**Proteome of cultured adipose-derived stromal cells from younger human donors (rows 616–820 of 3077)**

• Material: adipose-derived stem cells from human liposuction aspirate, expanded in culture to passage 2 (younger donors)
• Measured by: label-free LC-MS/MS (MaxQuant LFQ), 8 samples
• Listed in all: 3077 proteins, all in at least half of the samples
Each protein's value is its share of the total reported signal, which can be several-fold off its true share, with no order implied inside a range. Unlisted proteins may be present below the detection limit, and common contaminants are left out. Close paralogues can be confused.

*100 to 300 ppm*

| gene | protein |
| --- | --- |
| AARS1 | Alanine--tRNA ligase, cytoplasmic |
| ACADVL | Very long-chain specific acyl-CoA dehydrogenase, mitochondrial |
| ACAT1 | Acetyl-CoA acetyltransferase, mitochondrial |
| ADH5 | Alcohol dehydrogenase class-3 |
| AHCY | Adenosylhomocysteinase |
| AK1 | Adenylate kinase isoenzyme 1 |
| AKR1C1 | Aldo-keto reductase family 1 member C1 |
| ALDH18A1 | Delta-1-pyrroline-5-carboxylate synthase |
| ANP32A | Acidic leucine-rich nuclear phosphoprotein 32 family member A |
| ANXA11 | Annexin A11 |
| AP2B1 | AP-2 complex subunit beta |
| APEX1 | DNA repair nuclease/redox regulator APEX1 |
| API5 | Apoptosis inhibitor 5 |
| APRT | Adenine phosphoribosyltransferase |
| ARL1 | ADP-ribosylation factor-like protein 1 |
| ASPH | Aspartyl/asparaginyl beta-hydroxylase |
| ATL3 | Atlastin-3 |
| ATP5F1D | ATP synthase F(1) complex subunit delta, mitochondrial |
| ATP5MF | ATP synthase F(0) complex subunit f, mitochondrial |
| ATP5PD | ATP synthase peripheral stalk subunit d, mitochondrial |
| ATP5PF | ATP synthase peripheral stalk subunit F6, mitochondrial |
| ATP6V0D1 | V-type proton ATPase subunit d 1 |
| BAG2 | BAG family molecular chaperone regulator 2 |
| BSG | Basigin |
| BZW1 | eIF5-mimic protein 2 |
| BZW2 | eIF5-mimic protein 1 |
| CAMK2D | Calcium/calmodulin-dependent protein kinase type II subunit delta |
| CAND1 | Cullin-associated NEDD8-dissociated protein 1 |
| CAPZA2 | F-actin-capping protein subunit alpha-2 |
| CD151 | CD151 antigen |
| CD63 | CD63 antigen |
| CDC37 | Hsp90 co-chaperone Cdc37 |
| CIRBP | Cold-inducible RNA-binding protein |
| COLGALT1 | Procollagen galactosyltransferase 1 |
| CRIP2 | Cysteine-rich protein 2 |
| CRTAP | Cartilage-associated protein |
| CSDE1 | Cold shock domain-containing protein E1 |
| CTNND1 | Catenin delta-1 |
| CYFIP1 | Cytoplasmic FMR1-interacting protein 1 |
| DARS1 | Aspartate--tRNA ligase, cytoplasmic |
| DCTN1 | Dynactin subunit 1 |
| DCTN2 | Dynactin subunit 2 |
| DDT/DDTL | D-dopachrome decarboxylase |
| DDX17 | Probable ATP-dependent RNA helicase DDX17 |
| DDX21 | Nucleolar RNA helicase 2 |
| DHX15 | ATP-dependent RNA helicase DHX15 |
| DLD | Dihydrolipoyl dehydrogenase, mitochondrial |
| DNAJA1 | DnaJ homolog subfamily A member 1 |
| DNAJA2 | DnaJ homolog subfamily A member 2 |
| DNAJC3 | DnaJ homolog subfamily C member 3 |
| DOCK7 | Dedicator of cytokinesis protein 7 |
| DPP3 | Dipeptidyl peptidase 3 |
| DRAP1 | Dr1-associated corepressor |
| DYNC1H1 | Cytoplasmic dynein 1 heavy chain 1 |
| ECHS1 | Enoyl-CoA hydratase, mitochondrial |
| EDEM3 | ER degradation-enhancing alpha-mannosidase-like protein 3 |
| EFTUD2 | 116 kDa U5 small nuclear ribonucleoprotein component |
| EHD1 | EH domain-containing protein 1 |
| EIF1AX | Eukaryotic translation initiation factor 1A, X-chromosomal |
| EIF2S2 | Eukaryotic translation initiation factor 2 subunit 2 |
| EIF3A | Eukaryotic translation initiation factor 3 subunit A |
| EIF3B | Eukaryotic translation initiation factor 3 subunit B |
| EIF3C/EIF3CL | Eukaryotic translation initiation factor 3 subunit C |
| EIF3E | Eukaryotic translation initiation factor 3 subunit E |
| EIF3H | Eukaryotic translation initiation factor 3 subunit H |
| EIF3K | Eukaryotic translation initiation factor 3 subunit K |
| EIF3L | Eukaryotic translation initiation factor 3 subunit L |
| EIF4A2 | Eukaryotic initiation factor 4A-II |
| EIF4G1 | Eukaryotic translation initiation factor 4 gamma 1 |
| ELOC | Elongin-C |
| ERP44 | Endoplasmic reticulum resident protein 44 |
| ESYT1 | Extended synaptotagmin-1 |
| ETFA | Electron transfer flavoprotein subunit alpha, mitochondrial |
| FABP5 | Fatty acid-binding protein 5 |
| FAM114A1 | Protein NOXP20 |
| FBL | rRNA 2'-O-methyltransferase fibrillarin |
| FHL1 | Four and a half LIM domains protein 1 |
| FHL2 | Four and a half LIM domains protein 2 |
| FKBP2 | Peptidyl-prolyl cis-trans isomerase FKBP2 |
| FUBP1 | Far upstream element-binding protein 1 |
| FXR1 | RNA-binding protein FXR1 |
| G6PD | Glucose-6-phosphate 1-dehydrogenase |
| GFPT1 | Glutamine--fructose-6-phosphate aminotransferase [isomerizing] 1 |
| GLG1 | Golgi apparatus protein 1 |
| GLO1 | Lactoylglutathione lyase |
| GNB4 | Guanine nucleotide-binding protein subunit beta-4 |
| GOT2 | Aspartate aminotransferase, mitochondrial |
| GRSF1 | G-rich sequence factor 1 |
| HADHB | Trifunctional enzyme subunit beta, mitochondrial |
| HDAC2 | Histone deacetylase 2 |
| HDGF | Hepatoma-derived growth factor |
| HK1 | Hexokinase-1 |
| HLA-A | HLA class I histocompatibility antigen, A alpha chain |
| HMOX1 | Heme oxygenase 1 |
| HNRNPUL1 | Heterogeneous nuclear ribonucleoprotein U-like protein 1 |
| HSD17B10 | 3-hydroxyacyl-CoA dehydrogenase type-2 |
| HSD17B4 | Peroxisomal multifunctional enzyme type 2 |
| IKBIP | Inhibitor of nuclear factor kappa-B kinase-interacting protein |
| IMPDH2 | Inosine-5'-monophosphate dehydrogenase 2 |
| IPO7 | Importin-7 |
| ISOC2 | Isochorismatase domain-containing protein 2 |
| ITGAV | Integrin alpha-V |
| KDELR2 | ER lumen protein-retaining receptor 2 |
| KHSRP | Far upstream element-binding protein 2 |
| KPNA6 | Importin subunit alpha-7 |
| KRT7 | Keratin, type II cytoskeletal 7 |
| LAMP2 | Lysosome-associated membrane glycoprotein 2 |
| LIMS1 | LIM and senescent cell antigen-like-containing domain protein 1 |
| LRP1 | Prolow-density lipoprotein receptor-related protein 1 |
| LRPPRC | Leucine-rich PPR motif-containing protein, mitochondrial |
| LSM7 | U6 snRNA-associated Sm-like protein LSm7 |
| MACROH2A1 | Core histone macro-H2A.1 |
| MANF | Mesencephalic astrocyte-derived neurotrophic factor |
| MAPRE1 | Microtubule-associated protein RP/EB family member 1 |
| MAT2A | S-adenosylmethionine synthase isoform type-2 |
| MT2A | Metallothionein-2 |
| MTHFD1 | C-1-tetrahydrofolate synthase, cytoplasmic |
| MYADM | Myeloid-associated differentiation marker |
| MYO1B | Unconventional myosin-Ib |
| NAP1L4 | Nucleosome assembly protein 1-like 4 |
| NES | Nestin |
| NOMO2/NOMO3 | BOS complex subunit NOMO2 |
| NUTF2 | Nuclear transport factor 2 |
| OGDH | 2-oxoglutarate dehydrogenase complex component E1 |
| OSBPL3 | Oxysterol-binding protein-related protein 3 |
| PAFAH1B2 | Platelet-activating factor acetylhydrolase IB subunit alpha2 |
| PAICS | Bifunctional phosphoribosylaminoimidazole carboxylase/phosphoribosylaminoimidazole succinocarboxamide synthetase |
| PARVA | Alpha-parvin |
| PCMT1 | Protein-L-isoaspartate(D-aspartate) O-methyltransferase |
| PCYOX1 | Prenylcysteine oxidase 1 |
| PDAP1 | 28 kDa heat- and acid-stable phosphoprotein |
| PDCD6IP | Programmed cell death 6-interacting protein |
| PDHB | Pyruvate dehydrogenase E1 component subunit beta, mitochondrial |
| PDLIM5 | PDZ and LIM domain protein 5 |
| PFKP | ATP-dependent 6-phosphofructokinase, platelet type |
| PGD | 6-phosphogluconate dehydrogenase, decarboxylating |
| PHPT1 | 14 kDa phosphohistidine phosphatase |
| PLOD3 | Multifunctional procollagen lysine hydroxylase and glycosyltransferase LH3 |
| PPA1 | Inorganic pyrophosphatase |
| PPP1R12A | Protein phosphatase 1 regulatory subunit 12A |
| PRCP | Lysosomal Pro-X carboxypeptidase |
| PRDX4 | Peroxiredoxin-4 |
| PRKAR1A | cAMP-dependent protein kinase type I-alpha regulatory subunit |
| PSAP | Prosaposin |
| PSMA3 | Proteasome subunit alpha type-3 |
| PSMB6 | Proteasome subunit beta type-6 |
| PSMC3 | 26S proteasome regulatory subunit 6A |
| PSMC4 | 26S proteasome regulatory subunit 6B |
| PSMC5 | 26S proteasome regulatory subunit 8 |
| PSMC6 | 26S proteasome regulatory subunit 10B |
| PSMD11 | 26S proteasome non-ATPase regulatory subunit 11 |
| PSMD13 | 26S proteasome non-ATPase regulatory subunit 13 |
| PSMD14 | 26S proteasome non-ATPase regulatory subunit 14 |
| PSME2 | Proteasome activator complex subunit 2 |
| PUF60 | Poly(U)-binding-splicing factor PUF60 |
| PYGB | Glycogen phosphorylase, brain form |
| QARS1 | Glutamine--tRNA ligase |
| RAB14 | Ras-related protein Rab-14 |
| RAB1A | Ras-related protein Rab-1A |
| RAC1/RAC3 | Ras-related C3 botulinum toxin substrate 1 |
| RAC2 | Ras-related C3 botulinum toxin substrate 2 |
| RALY | RNA-binding protein Raly |
| RBBP4 | Histone-binding protein RBBP4 |
| RBM25 | RNA-binding protein 25 |
| RECQL | ATP-dependent DNA helicase Q1 |
| RPS27 | Small ribosomal subunit protein eS27 |
| RPS29 | Small ribosomal subunit protein uS14 |
| RRAS | Ras-related protein R-Ras |
| RSL1D1 | Ribosomal L1 domain-containing protein 1 |
| RTN1 | Reticulon-1 |
| RUVBL2 | RuvB-like 2 |
| SCFD1 | Sec1 family domain-containing protein 1 |
| SCP2 | Sterol carrier protein 2 |
| SDHA | Succinate dehydrogenase [ubiquinone] flavoprotein subunit, mitochondrial |
| SEC61G | Protein transport protein Sec61 subunit gamma |
| SEMA7A | Semaphorin-7A |
| SERPINE1 | Plasminogen activator inhibitor 1 |
| SF3B2 | Splicing factor 3B subunit 2 |
| SH3GL1 | Endophilin-A2 |
| SKP1 | S-phase kinase-associated protein 1 |
| SNRPD2 | Small nuclear ribonucleoprotein Sm D2 |
| SNRPG/SNRPGP15 | Small nuclear ribonucleoprotein G |
| SRM | Spermidine synthase |
| SRSF9 | Serine/arginine-rich splicing factor 9 |
| SSB | Lupus La protein |
| SSRP1 | FACT complex subunit SSRP1 |
| STAT1 | Signal transducer and activator of transcription 1-alpha/beta |
| STOM | Stomatin |
| STOML2 | Stomatin-like protein 2, mitochondrial |
| TGFBI | Transforming growth factor-beta-induced protein ig-h3 |
| TM9SF2 | Transmembrane 9 superfamily member 2 |
| TM9SF3 | Transmembrane 9 superfamily member 3 |
| TMED2 | Transmembrane emp24 domain-containing protein 2 |
| TRA2B | Transformer-2 protein homolog beta |
| TRIM28 | Transcription intermediary factor 1-beta |
| TXNRD1 | Thioredoxin reductase 1, cytoplasmic |
| UACA | Uveal autoantigen with coiled-coil domains and ankyrin repeats |
| UBE2L3/UBE2L5 | Ubiquitin-conjugating enzyme E2 L3 |
| UBE2N/UBE2NL | Ubiquitin-conjugating enzyme E2 N |
| UBXN1 | UBX domain-containing protein 1 |
| UQCRC1 | Cytochrome b-c1 complex subunit 1, mitochondrial |
| USP14 | Ubiquitin carboxyl-terminal hydrolase 14 |
| VAV2 | Guanine nucleotide exchange factor VAV2 |
| VDAC3 | Non-selective voltage-gated ion channel VDAC3 |
| YARS1 | Tyrosine--tRNA ligase, cytoplasmic |